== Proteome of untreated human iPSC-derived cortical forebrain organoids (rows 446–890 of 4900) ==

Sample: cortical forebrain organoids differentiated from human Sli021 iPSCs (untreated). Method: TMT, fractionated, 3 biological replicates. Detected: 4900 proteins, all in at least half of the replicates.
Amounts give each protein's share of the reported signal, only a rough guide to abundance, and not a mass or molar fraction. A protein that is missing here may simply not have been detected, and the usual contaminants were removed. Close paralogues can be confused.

gene	protein	abundance (%)
H2AC4	Histone H2A type 1-B/E	0.051
RTN3	Reticulon-3	0.051
VPS35	Vacuolar protein sorting-associated protein 35	0.051
GLOD4	Glyoxalase domain-containing protein 4	0.051
TARS1	Threonine--tRNA ligase 1, cytoplasmic	0.051
PFN2	Profilin-2	0.051
IARS1	Isoleucine--tRNA ligase, cytoplasmic	0.051
KHDRBS1	KH domain-containing, RNA-binding, signal transduction-associated protein 1	0.051
PDHA1	Pyruvate dehydrogenase E1 component subunit alpha, somatic form, mitochondrial	0.051
VAT1	Synaptic vesicle membrane protein VAT-1 homolog	0.051
MECP2	Methyl-CpG-binding protein 2	0.05
SMS	Spermine synthase	0.05
AP2B1	AP-2 complex subunit beta	0.05
ARHGDIA	Rho GDP-dissociation inhibitor 1	0.05
DDX39B	Spliceosome RNA helicase DDX39B	0.05
TRA2B	Transformer-2 protein homolog beta	0.05
DST	Dystonin	0.05
RPS8	Small ribosomal subunit protein eS8	0.05
TUBB4A	Tubulin beta-4A chain	0.05
RAB14	Ras-related protein Rab-14	0.05
DDX19A	ATP-dependent RNA helicase DDX19A	0.05
CLIC1	Chloride intracellular channel protein 1	0.05
PGM1	Phosphoglucomutase-1	0.05
CBR1	Carbonyl reductase [NADPH] 1	0.05
CTSD	Cathepsin D	0.049
ILF2	Interleukin enhancer-binding factor 2	0.049
RPL23A	Large ribosomal subunit protein uL23	0.049
CACYBP	Calcyclin-binding protein	0.049
H1-0	Histone H1.0	0.049
SLC3A2	Amino acid transporter heavy chain SLC3A2	0.049
AP2A1	AP-2 complex subunit alpha-1	0.049
NASP	Nuclear autoantigenic sperm protein	0.049
OAT	Ornithine aminotransferase, mitochondrial	0.048
FKBP3	Peptidyl-prolyl cis-trans isomerase FKBP3	0.048
GLO1	Lactoylglutathione lyase	0.048
USP7	Ubiquitin carboxyl-terminal hydrolase 7	0.048
ZYX	Zyxin	0.048
PLXNB2	Plexin-B2	0.048
SART3	Spliceosome associated factor 3, U4/U6 recycling protein	0.048
PFKL	ATP-dependent 6-phosphofructokinase, liver type	0.048
HK2	Hexokinase-2	0.048
PA2G4	Proliferation-associated protein 2G4	0.048
EPB41L1	Band 4.1-like protein 1	0.048
RPL10	Large ribosomal subunit protein uL16	0.048
IPO5	Importin-5	0.048
ACTR3	Actin-related protein 3	0.048
ELOC	Elongin-C	0.048
UPF1	Regulator of nonsense transcripts 1	0.048
CLIP2	CAP-Gly domain-containing linker protein 2	0.048
EIF4A3	Eukaryotic initiation factor 4A-III	0.048
KARS1	Lysine--tRNA ligase	0.048
SGTA	Small glutamine-rich tetratricopeptide repeat-containing protein alpha	0.048
RAB10	Ras-related protein Rab-10	0.048
SMC3	Structural maintenance of chromosomes protein 3	0.047
HNRNPUL1	Heterogeneous nuclear ribonucleoprotein U-like protein 1	0.047
CMAS	N-acylneuraminate cytidylyltransferase	0.047
PSMB1	Proteasome subunit beta type-1	0.047
STRAP	Serine-threonine kinase receptor-associated protein	0.047
C3	Complement C3	0.047
NAPG	Gamma-soluble NSF attachment protein	0.047
CUL3	Cullin-3	0.047
UBE2N	Ubiquitin-conjugating enzyme E2 N	0.047
KLC1	Kinesin light chain 1	0.047
MAT2A	S-adenosylmethionine synthase isoform type-2	0.047
SUPT16H	FACT complex subunit SPT16	0.047
SEC31A	Protein transport protein Sec31A	0.047
APEX1	DNA repair nuclease/redox regulator APEX1	0.047
CAMK2D	Calcium/calmodulin-dependent protein kinase type II subunit delta	0.047
LETM1	Mitochondrial proton/calcium exchanger protein	0.046
RPL12	Large ribosomal subunit protein uL11	0.046
RPL9	Large ribosomal subunit protein uL6	0.046
LSAMP	Limbic system-associated membrane protein	0.046
DSTN	Destrin	0.046
GRIPAP1	GRIP1-associated protein 1	0.046
DNAJA2	DnaJ homolog subfamily A member 2	0.046
PRDX5	Peroxiredoxin-5, mitochondrial	0.046
RPL14	Large ribosomal subunit protein eL14	0.046
MARS1	Methionine--tRNA ligase, cytoplasmic	0.046
AFG3L2	Mitochondrial inner membrane m-AAA protease component AFG3L2	0.046
RPL15	Large ribosomal subunit protein eL15	0.046
TXN	Thioredoxin	0.046
COX4I1	Cytochrome c oxidase subunit 4 isoform 1, mitochondrial	0.046
LARS1	Leucine--tRNA ligase, cytoplasmic	0.046
DEK	Protein DEK	0.046
RHOB	Rho-related GTP-binding protein RhoB	0.046
ELAVL1	ELAV-like protein 1	0.046
RBM14	RNA-binding protein 14	0.045
CYB5R3	NADH-cytochrome b5 reductase 3	0.045
PHYHIPL	Phytanoyl-CoA hydroxylase-interacting protein-like	0.045
FHL1	Four and a half LIM domains protein 1	0.045
ADAR	Double-stranded RNA-specific adenosine deaminase	0.045
NUCB1	Nucleobindin-1	0.045
SNCG	Gamma-synuclein	0.045
TBCB	Tubulin-folding cofactor B	0.045
CASK	Peripheral plasma membrane protein CASK	0.045
RPSA	Small ribosomal subunit protein uS2	0.045
ALDH4A1	Delta-1-pyrroline-5-carboxylate dehydrogenase, mitochondrial	0.045
SSRP1	FACT complex subunit SSRP1	0.044
IMPDH2	Inosine-5'-monophosphate dehydrogenase 2	0.044
PDCD6IP	Programmed cell death 6-interacting protein	0.044
ATXN10	Ataxin-10	0.044
EIF3B	Eukaryotic translation initiation factor 3 subunit B	0.044
SOD1	Superoxide dismutase [Cu-Zn]	0.044
RAC1	Ras-related C3 botulinum toxin substrate 1	0.044
MARCKSL1	MARCKS-related protein	0.044
CALU	Calumenin	0.044
SET	Protein SET	0.044
SLC25A1	Tricarboxylate transport protein, mitochondrial	0.044
COX5A	Cytochrome c oxidase subunit 5A, mitochondrial	0.043
PRPF40A	Pre-mRNA-processing factor 40 homolog A	0.043
OXCT1	Succinyl-CoA:3-ketoacid coenzyme A transferase 1, mitochondrial	0.043
UGP2	UTP--glucose-1-phosphate uridylyltransferase	0.043
DHX30	ATP-dependent RNA helicase DHX30	0.043
LLGL1	Lethal(2) giant larvae protein homolog 1	0.043
ATIC	Bifunctional purine biosynthesis protein ATIC	0.043
CKMT1A	Creatine kinase U-type, mitochondrial	0.043
ATP5PB	ATP synthase peripheral stalk subunit b, mitochondrial	0.043
RPL18A	Large ribosomal subunit protein eL20	0.043
PGLS	6-phosphogluconolactonase	0.043
RPL18	Large ribosomal subunit protein eL18	0.043
TMED10	Transmembrane emp24 domain-containing protein 10	0.043
STX1B	Syntaxin-1B	0.043
ATP6V0A1	V-type proton ATPase 116 kDa subunit a 1	0.043
XPO1	Exportin-1	0.043
RPS13	Small ribosomal subunit protein uS15	0.043
IPO7	Importin-7	0.043
QARS1	Glutamine--tRNA ligase	0.043
TBCA	Tubulin-specific chaperone A	0.042
RPL10A	Large ribosomal subunit protein uL1	0.042
ABCD3	ATP-binding cassette sub-family D member 3	0.042
NAPB	Beta-soluble NSF attachment protein	0.042
CRIP2	Cysteine-rich protein 2	0.042
ARCN1	Coatomer subunit delta	0.042
GPD2	Glycerol-3-phosphate dehydrogenase, mitochondrial	0.042
CUL2	Cullin-2	0.042
TFAM	Transcription factor A, mitochondrial	0.042
EIF4B	Eukaryotic translation initiation factor 4B	0.042
MAPK1	Mitogen-activated protein kinase 1	0.042
COPS2	COP9 signalosome complex subunit 2	0.042
AKR1B1	Aldo-keto reductase family 1 member B1	0.042
HDLBP	Vigilin	0.042
AKR7A2	Aflatoxin B1 aldehyde reductase member 2	0.042
PCBP1	Poly(rC)-binding protein 1	0.042
HMGCS1	Hydroxymethylglutaryl-CoA synthase, cytoplasmic	0.041
PSMD4	26S proteasome non-ATPase regulatory subunit 4	0.041
VAPB	Vesicle-associated membrane protein-associated protein B/C	0.041
FLNB	Filamin-B	0.041
ECHS1	Enoyl-CoA hydratase, mitochondrial	0.041
GNAI2	Guanine nucleotide-binding protein G(i) subunit alpha-2	0.041
EIF3L	Eukaryotic translation initiation factor 3 subunit L	0.041
GSTM2	Glutathione S-transferase Mu 2	0.041
CARS1	Cysteine--tRNA ligase, cytoplasmic	0.041
RPL28	Large ribosomal subunit protein eL28	0.041
TP53BP1	TP53-binding protein 1	0.041
EEF1D	Elongation factor 1-delta	0.041
RAB2A	Ras-related protein Rab-2A	0.041
ACP1	Low molecular weight phosphotyrosine protein phosphatase	0.041
PRKAR2B	cAMP-dependent protein kinase type II-beta regulatory subunit	0.041
DNM1	Dynamin-1	0.041
PSMB7	Proteasome subunit beta type-7	0.041
OLA1	Obg-like ATPase 1	0.041
CA2	Carbonic anhydrase 2	0.041
RPL19	Large ribosomal subunit protein eL19	0.041
TMPO	Lamina-associated polypeptide 2, isoforms beta/gamma	0.041
ELOB	Elongin-B	0.041
SDHB	Succinate dehydrogenase [ubiquinone] iron-sulfur subunit, mitochondrial	0.04
ERO1A	ERO1-like protein alpha	0.04
CYC1	Cytochrome c1, heme protein, mitochondrial	0.04
ACAT1	Acetyl-CoA acetyltransferase, mitochondrial	0.04
DDX46	Probable ATP-dependent RNA helicase DDX46	0.04
RPL31	Large ribosomal subunit protein eL31	0.04
DOCK7	Dedicator of cytokinesis protein 7	0.04
PCMT1	Protein-L-isoaspartate(D-aspartate) O-methyltransferase	0.04
SRRT	Serrate RNA effector molecule homolog	0.04
RNH1	Ribonuclease inhibitor	0.039
SUB1	Activated RNA polymerase II transcriptional coactivator p15	0.039
SNX3	Sorting nexin-3	0.039
IARS2	Isoleucine--tRNA ligase, mitochondrial	0.039
MTCL3	Microtubule cross-linking factor 3	0.039
SH3PXD2B	SH3 and PX domain-containing protein 2B	0.039
HNRNPH3	Heterogeneous nuclear ribonucleoprotein H3	0.039
HNRNPAB	Heterogeneous nuclear ribonucleoprotein A/B	0.039
SMCHD1	Structural maintenance of chromosomes flexible hinge domain-containing protein 1	0.039
API5	Apoptosis inhibitor 5	0.039
SUCLA2	Succinate--CoA ligase [ADP-forming] subunit beta, mitochondrial	0.039
PSMD7	26S proteasome non-ATPase regulatory subunit 7	0.039
ADD2	Beta-adducin	0.039
QDPR	Dihydropteridine reductase	0.039
DNAJA1	DnaJ homolog subfamily A member 1	0.039
MYL6	Myosin light polypeptide 6	0.039
DDOST	Dolichyl-diphosphooligosaccharide--protein glycosyltransferase 48 kDa subunit	0.039
PSMA3	Proteasome subunit alpha type-3	0.039
EIF2S1	Eukaryotic translation initiation factor 2 subunit 1	0.038
PRMT5	Protein arginine N-methyltransferase 5	0.038
NOP56	Nucleolar protein 56	0.038
GSS	Glutathione synthetase	0.038
G3BP2	Ras GTPase-activating protein-binding protein 2	0.038
SCG2	Secretogranin-2	0.038
EIF5	Eukaryotic translation initiation factor 5	0.038
AGL	Glycogen debranching enzyme	0.038
MYO6	Unconventional myosin-VI	0.038
SEC22B	Vesicle-trafficking protein SEC22b	0.038
DCLK2	Serine/threonine-protein kinase DCLK2	0.038
COPS4	COP9 signalosome complex subunit 4	0.038
RPL17	Large ribosomal subunit protein uL22	0.038
DDAH1	N(G),N(G)-dimethylarginine dimethylaminohydrolase 1	0.038
PGM3	Phosphoacetylglucosamine mutase	0.038
GLUL	Glutamine synthetase	0.038
RAD23B	UV excision repair protein RAD23 homolog B	0.038
HNRNPH1	Heterogeneous nuclear ribonucleoprotein H	0.037
ARPC1A	Actin-related protein 2/3 complex subunit 1A	0.037
PSMA4	Proteasome subunit alpha type-4	0.037
SF3A1	Splicing factor 3A subunit 1	0.037
RALY	RNA-binding protein Raly	0.037
RPL30	Large ribosomal subunit protein eL30	0.037
LRRC59	Leucine-rich repeat-containing protein 59	0.037
AP1G1	AP-1 complex subunit gamma-1	0.037
RPL36	Large ribosomal subunit protein eL36	0.037
SNX6	Sorting nexin-6	0.037
CNN3	Calponin-3	0.037
SLC25A11	Mitochondrial 2-oxoglutarate/malate carrier protein	0.037
CLASP2	CLIP-associating protein 2	0.037
SRRM2	Serine/arginine repetitive matrix protein 2	0.037
GATM	Glycine amidinotransferase, mitochondrial	0.037
GBE1	1,4-alpha-glucan-branching enzyme	0.036
CLTB	Clathrin light chain B	0.036
RPS23	Small ribosomal subunit protein uS12	0.036
RRBP1	Ribosome-binding protein 1	0.036
PRPS1	Ribose-phosphate pyrophosphokinase 1	0.036
ERLIN2	Erlin-2	0.036
SMARCC2	SWI/SNF complex subunit SMARCC2	0.036
UBA6	Ubiquitin-like modifier-activating enzyme 6	0.036
PNN	Pinin	0.036
FN1	Fibronectin	0.036
UBTF	Nucleolar transcription factor 1	0.036
NUDC	Nuclear migration protein nudC	0.036
LGALS3BP	Galectin-3-binding protein	0.036
PAK2	Serine/threonine-protein kinase PAK 2	0.036
ME2	NAD-dependent malic enzyme, mitochondrial	0.036
SAE1	SUMO-activating enzyme subunit 1	0.036
SERBP1	SERPINE1 mRNA-binding protein 1	0.036
ATP6V1C1	V-type proton ATPase subunit C 1	0.036
RCN1	Reticulocalbin-1	0.036
RPL27	Large ribosomal subunit protein eL27	0.036
CTPS2	CTP synthase 2	0.036
MTCH2	Mitochondrial carrier homolog 2	0.036
ADK	Adenosine kinase	0.036
BCLAF1	Bcl-2-associated transcription factor 1	0.036
RPL11	Large ribosomal subunit protein uL5	0.036
H3-7	Histone H3-7	0.036
AHSA1	Activator of 90 kDa heat shock protein ATPase homolog 1	0.035
WARS1	Tryptophan--tRNA ligase, cytoplasmic	0.035
ARL6IP5	PRA1 family protein 3	0.035
PPP5C	Serine/threonine-protein phosphatase 5	0.035
RBM39	RNA-binding protein 39	0.035
IST1	IST1 homolog	0.035
GNAS	Guanine nucleotide-binding protein G(s) subunit alpha isoforms XLas	0.035
HINT1	Adenosine 5'-monophosphoramidase HINT1	0.035
RPL21	Large ribosomal subunit protein eL21	0.035
ATP2B4	Plasma membrane calcium-transporting ATPase 4	0.035
PLS3	Plastin-3	0.035
RAB1A	Ras-related protein Rab-1A	0.035
CSDE1	Cold shock domain-containing protein E1	0.035
RARS1	Arginine--tRNA ligase, cytoplasmic	0.035
CADPS	Calcium-dependent secretion activator 1	0.035
OTUB1	Ubiquitin thioesterase OTUB1	0.035
FLOT1	Flotillin-1	0.035
PLBD2	Putative phospholipase B-like 2	0.035
SMARCA5	SWI/SNF-related matrix-associated actin-dependent regulator of chromatin subfamily A member 5	0.035
SRSF9	Serine/arginine-rich splicing factor 9	0.035
PSME1	Proteasome activator complex subunit 1	0.035
EEF1A2	Elongation factor 1-alpha 2	0.035
TAGLN3	Transgelin-3	0.035
MANF	Mesencephalic astrocyte-derived neurotrophic factor	0.035
BLVRA	Biliverdin reductase A	0.034
CPNE1	Copine-1	0.034
IGF2BP3	Insulin-like growth factor 2 mRNA-binding protein 3	0.034
ACO1	Cytoplasmic aconitate hydratase	0.034
ATP1A2	Sodium/potassium-transporting ATPase subunit alpha-2	0.034
RPS29	Small ribosomal subunit protein uS14	0.034
NDUFV1	NADH dehydrogenase [ubiquinone] flavoprotein 1, mitochondrial	0.034
ALCAM	CD166 antigen	0.034
ACADVL	Very long-chain specific acyl-CoA dehydrogenase, mitochondrial	0.034
UQCRFS1P1	Putative cytochrome b-c1 complex subunit Rieske-like protein 1	0.034
RO60	RNA-binding protein RO60	0.034
AIFM1	Apoptosis-inducing factor 1, mitochondrial	0.034
FARSA	Phenylalanine--tRNA ligase alpha subunit	0.034
SCARB2	Lysosome membrane protein 2	0.034
APOE	Apolipoprotein E	0.034
CHCHD3	MICOS complex subunit MIC19	0.034
DYNC1LI2	Cytoplasmic dynein 1 light intermediate chain 2	0.034
AP1B1	AP-1 complex subunit beta-1	0.034
EIF3E	Eukaryotic translation initiation factor 3 subunit E	0.033
SRP68	Signal recognition particle subunit SRP68	0.033
HMGB2	High mobility group protein B2	0.033
RPS17	Small ribosomal subunit protein eS17	0.033
MAPRE3	Microtubule-associated protein RP/EB family member 3	0.033
CBX1	Chromobox protein homolog 1	0.033
ATAT1	Alpha-tubulin N-acetyltransferase 1	0.033
BSG	Basigin	0.033
PFAS	Phosphoribosylformylglycinamidine synthase	0.033
STX12	Syntaxin-12	0.033
PLIN3	Perilipin-3	0.033
SRSF7	Serine/arginine-rich splicing factor 7	0.033
PTGES3	Prostaglandin E synthase 3	0.033
ARF1	ADP-ribosylation factor 1	0.033
VAT1L	Synaptic vesicle membrane protein VAT-1 homolog-like	0.033
TXNRD1	Thioredoxin reductase 1, cytoplasmic	0.033
HSPA1B	Heat shock 70 kDa protein 1B	0.033
EIF2S3	Eukaryotic translation initiation factor 2 subunit 3	0.033
CXADR	Coxsackievirus and adenovirus receptor	0.033
SAMM50	Sorting and assembly machinery component 50 homolog	0.033
FUBP3	Far upstream element-binding protein 3	0.032
FDPS	Farnesyl pyrophosphate synthase	0.032
SARM1	NAD(+) hydrolase SARM1	0.032
PSMA7	Proteasome subunit alpha type-7	0.032
GMPS	GMP synthase [glutamine-hydrolyzing]	0.032
GNS	N-acetylglucosamine-6-sulfatase	0.032
ZC2HC1A	Zinc finger C2HC domain-containing protein 1A	0.032
ACACA	Acetyl-CoA carboxylase 1	0.032
TMEM35A	Novel acetylcholine receptor chaperone	0.032
LMAN1	Protein ERGIC-53	0.032
APEH	Acylamino-acid-releasing enzyme	0.032
H2BC20P	Putative histone H2B type 2-C	0.032
TPM4	Tropomyosin alpha-4 chain	0.032
GNPDA1	Glucosamine-6-phosphate deaminase 1	0.032
LAP3	Cytosol aminopeptidase	0.032
SNAP25	Synaptosomal-associated protein 25	0.032
NDUFS3	NADH dehydrogenase [ubiquinone] iron-sulfur protein 3, mitochondrial	0.032
CHL1	Neural cell adhesion molecule L1-like protein	0.032
ETFA	Electron transfer flavoprotein subunit alpha, mitochondrial	0.032
NAA15	N-alpha-acetyltransferase 15, NatA auxiliary subunit	0.032
USP11	Ubiquitin carboxyl-terminal hydrolase 11	0.032
TFRC	Transferrin receptor protein 1	0.032
DBNL	Drebrin-like protein	0.032
CALM3	Calmodulin-3	0.032
XPNPEP1	Xaa-Pro aminopeptidase 1	0.032
GFPT1	Glutamine--fructose-6-phosphate aminotransferase [isomerizing] 1	0.032
ARHGAP1	Rho GTPase-activating protein 1	0.032
RPS21	Small ribosomal subunit protein eS21	0.032
NOMO1	BOS complex subunit NOMO1	0.032
IRGQ	Immunity-related GTPase family Q protein	0.032
RAB6A	Ras-related protein Rab-6A	0.032
TPPP3	Tubulin polymerization-promoting protein family member 3	0.032
HSDL2	Hydroxysteroid dehydrogenase-like protein 2	0.031
PSMD8	26S proteasome non-ATPase regulatory subunit 8	0.031
RPLP2	Large ribosomal subunit protein P2	0.031
FLOT2	Flotillin-2	0.031
DECR1	2,4-dienoyl-CoA reductase [(3E)-enoyl-CoA-producing], mitochondrial	0.031
GLIPR2	Golgi-associated plant pathogenesis-related protein 1	0.031
SNRPA1	U2 small nuclear ribonucleoprotein A'	0.031
RPL34	Large ribosomal subunit protein eL34	0.031
ABCE1	ATP-binding cassette sub-family E member 1	0.031
PRKAR2A	cAMP-dependent protein kinase type II-alpha regulatory subunit	0.031
COPS3	COP9 signalosome complex subunit 3	0.031
CHID1	Chitinase domain-containing protein 1	0.031
RANBP1	Ran-specific GTPase-activating protein	0.031
FKBP10	Peptidyl-prolyl cis-trans isomerase FKBP10	0.031
ERP44	Endoplasmic reticulum resident protein 44	0.031
UBE2O	(E3-independent) E2 ubiquitin-conjugating enzyme	0.031
NUP93	Nuclear pore complex protein Nup93	0.031
DLAT	Dihydrolipoyllysine-residue acetyltransferase component of pyruvate dehydrogenase complex, mitochondrial	0.031
NPC2	NPC intracellular cholesterol transporter 2	0.031
TNPO1	Transportin-1	0.031
MAGOHB	Protein mago nashi homolog 2	0.031
TSN	Translin	0.031
SRSF6	Serine/arginine-rich splicing factor 6	0.031
SH3GLB2	Endophilin-B2	0.031
ECI2	Enoyl-CoA delta isomerase 2	0.031
HGS	Hepatocyte growth factor-regulated tyrosine kinase substrate	0.031
CORO1B	Coronin-1B	0.031
RAB18	Ras-related protein Rab-18	0.03
PSMA2	Proteasome subunit alpha type-2	0.03
IDH3A	Isocitrate dehydrogenase [NAD] subunit alpha, mitochondrial	0.03
HADH	Hydroxyacyl-coenzyme A dehydrogenase, mitochondrial	0.03
RCN2	Reticulocalbin-2	0.03
CDC42BPB	Serine/threonine-protein kinase MRCK beta	0.03
GPT2	Alanine aminotransferase 2	0.03
SRSF4	Serine/arginine-rich splicing factor 4	0.03
EPB41L3	Band 4.1-like protein 3	0.03
CCAR1	Cell division cycle and apoptosis regulator protein 1	0.03
CISD1	CDGSH iron-sulfur domain-containing protein 1	0.03
SFXN3	Sideroflexin-3	0.03
MCTS1	Malignant T-cell-amplified sequence 1	0.03
AP2A2	AP-2 complex subunit alpha-2	0.03
HMGB3	High mobility group protein B3	0.03
LRPAP1	Alpha-2-macroglobulin receptor-associated protein	0.03
SEC23A	Protein transport protein Sec23A	0.03
GPX4	Phospholipid hydroperoxide glutathione peroxidase GPX4	0.03
PTPN11	Tyrosine-protein phosphatase non-receptor type 11	0.03
ATXN2L	Ataxin-2-like protein	0.03
ACIN1	Apoptotic chromatin condensation inducer in the nucleus	0.03
MOXD1	DBH-like monooxygenase protein 1	0.03
NSFL1C	NSFL1 cofactor p47	0.03
ZNF512	Zinc finger protein 512	0.03
GNL1	Guanine nucleotide-binding protein-like 1	0.03
CACNA2D2	Voltage-dependent calcium channel subunit alpha-2/delta-2	0.03
HNRNPA0	Heterogeneous nuclear ribonucleoprotein A0	0.03
ATP2B1	Plasma membrane calcium-transporting ATPase 1	0.03
SLC25A4	ADP/ATP translocase 1	0.03
PSME2	Proteasome activator complex subunit 2	0.03
HCFC1	Host cell factor 1	0.029
AP1M1	AP-1 complex subunit mu-1	0.029
CHMP2A	Charged multivesicular body protein 2a	0.029
KIF21A	Kinesin-like protein KIF21A	0.029
NIPSNAP2	Protein NipSnap homolog 2	0.029
GSR	Glutathione reductase, mitochondrial	0.029
KIF1A	Kinesin-like protein KIF1A	0.029
SLC25A5	ADP/ATP translocase 2	0.029
YLPM1	YLP motif-containing protein 1	0.029
NUDT21	Cleavage and polyadenylation specificity factor subunit 5	0.029
AMPH	Amphiphysin	0.029
CPT2	Carnitine O-palmitoyltransferase 2, mitochondrial	0.029
PSMD14	26S proteasome non-ATPase regulatory subunit 14	0.029
HDGFL3	Hepatoma-derived growth factor-related protein 3	0.029
RALA	Ras-related protein Ral-A	0.029
TBCD	Tubulin-specific chaperone D	0.029
CTNNA2	Catenin alpha-2	0.029
GPRIN1	G protein-regulated inducer of neurite outgrowth 1	0.029
PRKRA	Interferon-inducible double-stranded RNA-dependent protein kinase activator A	0.029
PFDN1	Prefoldin subunit 1	0.029
NAMPT	Nicotinamide phosphoribosyltransferase	0.028
CSNK2A1	Casein kinase II subunit alpha	0.028
SRP54	Signal recognition particle subunit SRP54	0.028
FBL	rRNA 2'-O-methyltransferase fibrillarin	0.028
RTN1	Reticulon-1	0.028
RANBP2	E3 SUMO-protein ligase RanBP2	0.028
AK3	GTP:AMP phosphotransferase AK3, mitochondrial	0.028
PRXL2A	Peroxiredoxin-like 2A	0.028
CAPN1	Calpain-1 catalytic subunit	0.028
EIF3H	Eukaryotic translation initiation factor 3 subunit H	0.028
DNAJB1	DnaJ homolog subfamily B member 1	0.028
PRPF6	Pre-mRNA-processing factor 6	0.028
HDGFL2	Hepatoma-derived growth factor-related protein 2	0.028
HNRNPF	Heterogeneous nuclear ribonucleoprotein F	0.028
C4B	Complement C4-B	0.028
ATAD1	Outer mitochondrial transmembrane helix translocase	0.028
PRPF19	Pre-mRNA-processing factor 19	0.028
ATP1B3	Sodium/potassium-transporting ATPase subunit beta-3	0.028
RAE1	mRNA export factor RAE1	0.028
PDAP1	28 kDa heat- and acid-stable phosphoprotein	0.028
PFDN6	Prefoldin subunit 6	0.028
PPP1R7	Protein phosphatase 1 regulatory subunit 7	0.028
HSD17B12	Very-long-chain 3-oxoacyl-CoA reductase	0.028
RPS12	Small ribosomal subunit protein eS12	0.028